## Syntaxin binding protein 2 (STXBP2), Felis catus

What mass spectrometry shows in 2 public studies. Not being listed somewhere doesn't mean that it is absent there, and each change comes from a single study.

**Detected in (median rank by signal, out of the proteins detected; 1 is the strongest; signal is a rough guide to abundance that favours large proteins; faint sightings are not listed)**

  renal cortex [rank 960 of 2600 (1 study)]
  renal medulla [rank 950 of 2400 (1 study)]
  oocytes [rank 2000 of 3200 (1 study)]